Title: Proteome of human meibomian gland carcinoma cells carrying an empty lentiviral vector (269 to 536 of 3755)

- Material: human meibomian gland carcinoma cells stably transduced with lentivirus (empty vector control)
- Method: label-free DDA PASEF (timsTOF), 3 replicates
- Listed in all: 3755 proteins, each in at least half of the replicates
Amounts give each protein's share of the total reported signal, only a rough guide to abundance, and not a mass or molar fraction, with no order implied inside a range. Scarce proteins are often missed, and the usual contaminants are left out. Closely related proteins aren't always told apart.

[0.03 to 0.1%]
- ACAA2 (3-ketoacyl-CoA thiolase, mitochondrial) [P42765]
- ACADVL (Very long-chain specific acyl-CoA dehydrogenase, mitochondrial) [P49748]
- ACO2 (Aconitate hydratase, mitochondrial) [Q99798]
- ACOT7 (Cytosolic acyl coenzyme A thioester hydrolase) [O00154]
- ACTR1A (Alpha-centractin) [P61163]
- ACTR2 (Actin-related protein 2) [P61160]
- ADH5 (Alcohol dehydrogenase class-3) [P11766]
- AHCY (Adenosylhomocysteinase) [P23526]
- AHNAK2 (Protein AHNAK2) [Q8IVF2]
- AIMP1 (Aminoacyl tRNA synthase complex-interacting multifunctional protein 1) [Q12904]
- AKR1B1 (Aldo-keto reductase family 1 member B1) [P15121]
- ALDH7A1 (Alpha-aminoadipic semialdehyde dehydrogenase) [P49419]
- ALDOC (Fructose-bisphosphate aldolase C) [P09972]
- ANXA11 (Annexin A11) [P50995]
- ANXA4 (Annexin A4) [P09525]
- ANXA7 (Annexin A7) [P20073]
- AP2A1 (AP-2 complex subunit alpha-1) [O95782]
- AP2B1 (AP-2 complex subunit beta) [P63010]
- AP2M1 (AP-2 complex subunit mu) [Q96CW1]
- AP3B1 (AP-3 complex subunit beta-1) [O00203]
- AP3D1 (AP-3 complex subunit delta-1) [O14617]
- APEX1 (DNA repair nuclease/redox regulator APEX1) [P27695]
- ARCN1 (Coatomer subunit delta) [P48444]
- ARPC5 (Actin-related protein 2/3 complex subunit 5) [O15511]
- ATIC (Bifunctional purine biosynthesis protein ATIC) [P31939]
- ATP6V1A (V-type proton ATPase catalytic subunit A) [P38606]
- BCAP31 (B-cell receptor-associated protein 31) [P51572]
- BSG (Basigin) [P35613]
- C3 (Complement C3) [P01024]
- CAPNS1 (Calpain small subunit 1) [P04632]
- CAPZA2 (F-actin-capping protein subunit alpha-2) [P47755]
- CARS1 (Cysteine--tRNA ligase, cytoplasmic) [P49589]
- CAST (Calpastatin) [P20810]
- CAVIN3 (Caveolae-associated protein 3) [Q969G5]
- CBR1 (Carbonyl reductase [NADPH] 1) [P16152]
- CCT4 (T-complex protein 1 subunit delta) [P50991]
- CDC37 (Hsp90 co-chaperone Cdc37) [Q16543]
- CKB (Creatine kinase B-type) [P12277]
- CNN2 (Calponin-2) [Q99439]
- CNN3 (Calponin-3) [Q15417]
- COL6A1 (Collagen alpha-1(VI) chain) [P12109]
- COL6A2 (Collagen alpha-2(VI) chain) [P12110]
- COMT (Catechol O-methyltransferase) [P21964]
- COPE (Coatomer subunit epsilon) [O14579]
- COTL1 (Coactosin-like protein) [Q14019]
- CRYAB (Alpha-crystallin B chain) [P02511]
- CSDE1 (Cold shock domain-containing protein E1) [O75534]
- CSE1L (Exportin-2) [P55060]
- CTNNA1 (Catenin alpha-1) [P35221]
- CTNNB1 (Catenin beta-1) [P35222]
- CTNND1 (Catenin delta-1) [O60716]
- DARS1 (Aspartate--tRNA ligase, cytoplasmic) [P14868]
- DCTN1 (Dynactin subunit 1) [Q14203]
- DCTN2 (Dynactin subunit 2) [Q13561]
- DDOST (Dolichyl-diphosphooligosaccharide--protein glycosyltransferase 48 kDa subunit) [P39656]
- DDX1 (ATP-dependent RNA helicase DDX1) [Q92499]
- DDX39B (Spliceosome RNA helicase DDX39B) [Q13838]
- DDX3X (ATP-dependent RNA helicase DDX3X) [O00571]
- DDX5 (Probable ATP-dependent RNA helicase DDX5) [P17844]
- DDX6 (Probable ATP-dependent RNA helicase DDX6) [P26196]
- DLST (Dihydrolipoyllysine-residue succinyltransferase component of 2-oxoglutarate dehydrogenase complex, mitochondrial) [P36957]
- DSTN (Destrin) [P60981]
- EEF1B2 (Elongation factor 1-beta) [P24534]
- EHD1 (EH domain-containing protein 1) [Q9H4M9]
- EIF2S1 (Eukaryotic translation initiation factor 2 subunit 1) [P05198]
- EIF2S2 (Eukaryotic translation initiation factor 2 subunit 2) [P20042]
- EIF2S3 (Eukaryotic translation initiation factor 2 subunit 3) [P41091]
- EIF3A (Eukaryotic translation initiation factor 3 subunit A) [Q14152]
- EIF3C (Eukaryotic translation initiation factor 3 subunit C) [Q99613]
- EIF3D (Eukaryotic translation initiation factor 3 subunit D) [O15371]
- EIF3L (Eukaryotic translation initiation factor 3 subunit L) [Q9Y262]
- ELOC (Elongin-C) [Q15369]
- ESD (S-formylglutathione hydrolase) [P10768]
- ESYT1 (Extended synaptotagmin-1) [Q9BSJ8]
- ETHE1 (Persulfide dioxygenase ETHE1, mitochondrial) [O95571]
- FAM114A1 (Protein NOXP20) [Q8IWE2]
- FAM120A (Constitutive coactivator of PPAR-gamma-like protein 1) [Q9NZB2]
- FBL (rRNA 2'-O-methyltransferase fibrillarin) [P22087]
- FHL2 (Four and a half LIM domains protein 2) [Q14192]
- G3BP1 (Ras GTPase-activating protein-binding protein 1) [Q13283]
- GCN1 (Stalled ribosome sensor GCN1) [Q92616]
- GLUD1 (Glutamate dehydrogenase 1, mitochondrial) [P00367]
- GNB1 (Guanine nucleotide-binding protein G(I)/G(S)/G(T) subunit beta-1) [P62873]
- GNPNAT1 (Glucosamine 6-phosphate N-acetyltransferase) [Q96EK6]
- GOT2 (Aspartate aminotransferase, mitochondrial) [P00505]
- H3-7 (Histone H3-7) [Q5TEC6]
- HINT1 (Adenosine 5'-monophosphoramidase HINT1) [P49773]
- HK1 (Hexokinase-1) [P19367]
- HLA-A (HLA class I histocompatibility antigen, A alpha chain) [P04439]
- HLA-B (HLA class I histocompatibility antigen, B alpha chain) [P01889]
- HMGB1 (High mobility group protein B1) [P09429]
- HNRNPC (Heterogeneous nuclear ribonucleoproteins C1/C2) [P07910]
- HNRNPD (Heterogeneous nuclear ribonucleoprotein D0) [Q14103]
- HNRNPL (Heterogeneous nuclear ribonucleoprotein L) [P14866]
- HNRNPM (Heterogeneous nuclear ribonucleoprotein M) [P52272]
- HNRNPR (Heterogeneous nuclear ribonucleoprotein R) [O43390]
- HSPH1 (Heat shock protein 105 kDa) [Q92598]
- HUWE1 (E3 ubiquitin-protein ligase HUWE1) [Q7Z6Z7]
- HYOU1 (Hypoxia up-regulated protein 1) [Q9Y4L1]
- IDH1 (Isocitrate dehydrogenase [NADP] cytoplasmic) [O75874]
- IFI16 (Gamma-interferon-inducible protein 16) [Q16666]
- ILF2 (Interleukin enhancer-binding factor 2) [Q12905]
- IMMT (MICOS complex subunit MIC60) [Q16891]
- IMPDH2 (Inosine-5'-monophosphate dehydrogenase 2) [P12268]
- ISG15 (Ubiquitin-like protein ISG15) [P05161]
- KARS1 (Lysine--tRNA ligase) [Q15046]
- KHSRP (Far upstream element-binding protein 2) [Q92945]
- KTN1 (Kinectin) [Q86UP2]
- LAP3 (Cytosol aminopeptidase) [P28838]
- LARS1 (Leucine--tRNA ligase, cytoplasmic) [Q9P2J5]
- LASP1 (LIM and SH3 domain protein 1) [Q14847]
- LGALS3 (Galectin-3) [P17931]
- LMAN2 (Vesicular integral-membrane protein VIP36) [Q12907]
- LMNB1 (Lamin-B1) [P20700]
- LOX (Protein-lysine 6-oxidase) [P28300]
- LPP (Lipoma-preferred partner) [Q93052]
- LTA4H (Leukotriene A-4 hydrolase) [P09960]
- MACROH2A1 (Core histone macro-H2A.1) [O75367]
- MAPK1 (Mitogen-activated protein kinase 1) [P28482]
- MARCKS (Myristoylated alanine-rich C-kinase substrate) [P29966]
- MARS1 (Methionine--tRNA ligase, cytoplasmic) [P56192]
- MATR3 (Matrin-3) [P43243]
- MDH1 (Malate dehydrogenase, cytoplasmic) [P40925]
- MTHFD1 (C-1-tetrahydrofolate synthase, cytoplasmic) [P11586]
- MTPN (Myotrophin) [P58546]
- MYO1B (Unconventional myosin-Ib) [O43795]
- NACA (Nascent polypeptide-associated complex subunit alpha, muscle-specific form) [E9PAV3]
- NANS (N-acetylneuraminate-9-phosphate synthase) [Q9NR45]
- NAPA (Alpha-soluble NSF attachment protein) [P54920]
- NARS1 (Asparagine--tRNA ligase, cytoplasmic) [O43776]
- NES (Nestin) [P48681]
- NONO (Non-POU domain-containing octamer-binding protein) [Q15233]
- NPEPPS (Puromycin-sensitive aminopeptidase) [P55786]
- NQO1 (NAD(P)H dehydrogenase [quinone] 1) [P15559]
- NSF (Vesicle-fusing ATPase) [P46459]
- NUCB1 (Nucleobindin-1) [Q02818]
- NUMA1 (Nuclear mitotic apparatus protein 1) [Q14980]
- OGDH (2-oxoglutarate dehydrogenase complex component E1) [Q02218]
- P3H1 (Prolyl 3-hydroxylase 1) [Q32P28]
- P4HA1 (Prolyl 4-hydroxylase subunit alpha-1) [P13674]
- P4HA2 (Prolyl 4-hydroxylase subunit alpha-2) [O15460]
- PA2G4 (Proliferation-associated protein 2G4) [Q9UQ80]
- PALLD (Palladin) [Q8WX93]
- PALM2AKAP2 (PALM2-AKAP2 fusion protein) [Q9Y2D5]
- PARK7 (Parkinson disease protein 7) [Q99497]
- PCBP1 (Poly(rC)-binding protein 1) [Q15365]
- PDLIM1 (PDZ and LIM domain protein 1) [O00151]
- PDLIM4 (PDZ and LIM domain protein 4) [P50479]
- PDLIM5 (PDZ and LIM domain protein 5) [Q96HC4]
- PDLIM7 (PDZ and LIM domain protein 7) [Q9NR12]
- PFKL (ATP-dependent 6-phosphofructokinase, liver type) [P17858]
- PGD (6-phosphogluconate dehydrogenase, decarboxylating) [P52209]
- PHB2 (Prohibitin-2) [Q99623]
- PLOD1 (Procollagen-lysine,2-oxoglutarate 5-dioxygenase 1) [Q02809]
- PNP (Purine nucleoside phosphorylase) [P00491]
- PPA1 (Inorganic pyrophosphatase) [Q15181]
- PPP1CB (Serine/threonine-protein phosphatase PP1-beta catalytic subunit) [P62140]
- PPP1R12A (Protein phosphatase 1 regulatory subunit 12A) [O14974]
- PPP2R1A (Serine/threonine-protein phosphatase 2A 65 kDa regulatory subunit A alpha isoform) [P30153]
- PRDX4 (Peroxiredoxin-4) [Q13162]
- PRDX5 (Peroxiredoxin-5, mitochondrial) [P30044]
- PSAP (Prosaposin) [P07602]
- PSAT1 (Phosphoserine aminotransferase) [Q9Y617]
- PSMA5 (Proteasome subunit alpha type-5) [P28066]
- PSMC1 (26S proteasome regulatory subunit 4) [P62191]
- PSMC2 (26S proteasome regulatory subunit 7) [P35998]
- PSMC4 (26S proteasome regulatory subunit 6B) [P43686]
- PSMD1 (26S proteasome non-ATPase regulatory subunit 1) [Q99460]
- PSMD11 (26S proteasome non-ATPase regulatory subunit 11) [O00231]
- PSMD3 (26S proteasome non-ATPase regulatory subunit 3) [O43242]
- PSME1 (Proteasome activator complex subunit 1) [Q06323]
- PTBP1 (Polypyrimidine tract-binding protein 1) [P26599]
- PTGES3 (Prostaglandin E synthase 3) [Q15185]
- PTPN12 (Tyrosine-protein phosphatase non-receptor type 12) [Q05209]
- RAB11B (Ras-related protein Rab-11B) [Q15907]
- RAB1A (Ras-related protein Rab-1A) [P62820]
- RAB2A (Ras-related protein Rab-2A) [P61019]
- RAB7A (Ras-related protein Rab-7a) [P51149]
- RAC1 (Ras-related C3 botulinum toxin substrate 1) [P63000]
- RAI14 (Ankycorbin) [Q9P0K7]
- RCN3 (Reticulocalbin-3) [Q96D15]
- RDX (Radixin) [P35241]
- RECQL (ATP-dependent DNA helicase Q1) [P46063]
- RPL10 (Large ribosomal subunit protein uL16) [P27635]
- RPL11 (Large ribosomal subunit protein uL5) [P62913]
- RPL13 (Large ribosomal subunit protein eL13) [P26373]
- RPL18A (Large ribosomal subunit protein eL20) [Q02543]
- RPL19 (Large ribosomal subunit protein eL19) [P84098]
- RPL23 (Large ribosomal subunit protein uL14) [P62829]
- RPL23A (Large ribosomal subunit protein uL23) [P62750]
- RPL26 (Large ribosomal subunit protein uL24) [P61254]
- RPL27 (Large ribosomal subunit protein eL27) [P61353]
- RPL30 (Large ribosomal subunit protein eL30) [P62888]
- RPL31 (Large ribosomal subunit protein eL31) [P62899]
- RPL32 (Large ribosomal subunit protein eL32) [P62910]
- RPL35A (Large ribosomal subunit protein eL33) [P18077]
- RPL8 (Large ribosomal subunit protein uL2) [P62917]
- RPL9 (Large ribosomal subunit protein uL6) [P32969]
- RPLP0 (Large ribosomal subunit protein uL10) [P05388]
- RPN2 (Dolichyl-diphosphooligosaccharide--protein glycosyltransferase subunit 2) [P04844]
- RPS10 (Small ribosomal subunit protein eS10) [P46783]
- RPS13 (Small ribosomal subunit protein uS15) [P62277]
- RPS14 (Small ribosomal subunit protein uS11) [P62263]
- RPS15 (Small ribosomal subunit protein uS19) [P62841]
- RPS15A (Small ribosomal subunit protein uS8) [P62244]
- RPS16 (Small ribosomal subunit protein uS9) [P62249]
- RPS19 (Small ribosomal subunit protein eS19) [P39019]
- RPS2 (Small ribosomal subunit protein uS5) [P15880]
- RPS20 (Small ribosomal subunit protein uS10) [P60866]
- RPS21 (Small ribosomal subunit protein eS21) [P63220]
- RPS8 (Small ribosomal subunit protein eS8) [P62241]
- RPS9 (Small ribosomal subunit protein uS4) [P46781]
- RTCB (RNA-splicing ligase RtcB homolog) [Q9Y3I0]
- S100A10 (Protein S100-A10) [P60903]
- S100A11 (Protein S100-A11) [P31949]
- S100A13 (Protein S100-A13) [Q99584]
- SARS1 (Serine--tRNA ligase, cytoplasmic) [P49591]
- SEC13 (Protein SEC13 homolog) [P55735]
- SEC22B (Vesicle-trafficking protein SEC22b) [O75396]
- SEC23A (Protein transport protein Sec23A) [Q15436]
- SEC24D (Protein transport protein Sec24D) [O94855]
- SF3B1 (Splicing factor 3B subunit 1) [O75533]
- SF3B3 (Splicing factor 3B subunit 3) [Q15393]
- SFPQ (Splicing factor, proline- and glutamine-rich) [P23246]
- SHROOM3 (Protein Shroom3) [Q8TF72]
- SLC25A5 (ADP/ATP translocase 2) [P05141]
- SNRNP200 (U5 small nuclear ribonucleoprotein 200 kDa helicase) [O75643]
- SSB (Lupus La protein) [P05455]
- ST13 (Hsc70-interacting protein) [P50502]
- STMN1 (Stathmin) [P16949]
- STRAP (Serine-threonine kinase receptor-associated protein) [Q9Y3F4]
- STT3A (Dolichyl-diphosphooligosaccharide--protein glycosyltransferase subunit STT3A) [P46977]
- TALDO1 (Transaldolase) [P37837]
- TARS1 (Threonine--tRNA ligase 1, cytoplasmic) [P26639]
- THBS1 (Thrombospondin-1) [P07996]
- THY1 (Thy-1 membrane glycoprotein) [P04216]
- TMED10 (Transmembrane emp24 domain-containing protein 10) [P49755]
- TMEM43 (Transmembrane protein 43) [Q9BTV4]
- TMSB4X (Thymosin beta-4) [P62328]
- TNKS1BP1 (182 kDa tankyrase-1-binding protein) [Q9C0C2]
- TNPO1 (Transportin-1) [Q92973]
- TNS1 (Tensin-1) [Q9HBL0]
- TPD52L2 (Tumor protein D54) [O43399]
- TPM2 (Tropomyosin beta chain) [P07951]
- TPR (Nucleoprotein TPR) [P12270]
- TRIM25 (E3 ubiquitin/ISG15 ligase TRIM25) [Q14258]
- TRIM28 (Transcription intermediary factor 1-beta) [Q13263]
- TWF2 (Twinfilin-2) [Q6IBS0]
- TXNDC5 (Thioredoxin domain-containing protein 5) [Q8NBS9]
- UAP1 (UDP-N-acetylhexosamine pyrophosphorylase) [Q16222]
- UBA6 (Ubiquitin-like modifier-activating enzyme 6) [A0AVT1]
- UBE2L3 (Ubiquitin-conjugating enzyme E2 L3) [P68036]
- UBR4 (E3 ubiquitin-protein ligase UBR4) [Q5T4S7]
- UGGT1 (UDP-glucose:glycoprotein glucosyltransferase 1) [Q9NYU2]
- UQCRC1 (Cytochrome b-c1 complex subunit 1, mitochondrial) [P31930]
- UQCRC2 (Cytochrome b-c1 complex subunit 2, mitochondrial) [P22695]
- USO1 (General vesicular transport factor p115) [O60763]
- USP14 (Ubiquitin carboxyl-terminal hydrolase 14) [P54578]
- UTRN (Utrophin) [P46939]
- VAPA (Vesicle-associated membrane protein-associated protein A) [Q9P0L0]
- VARS1 (Valine--tRNA ligase) [P26640]
- VDAC2 (Non-selective voltage-gated ion channel VDAC2) [P45880]
- VPS35 (Vacuolar protein sorting-associated protein 35) [Q96QK1]
- XPO1 (Exportin-1) [O14980]
- XRCC5 (X-ray repair cross-complementing protein 5) [P13010]
- YARS1 (Tyrosine--tRNA ligase, cytoplasmic) [P54577]
- YWHAB (14-3-3 protein beta/alpha) [P31946]
- YWHAH (14-3-3 protein eta) [Q04917]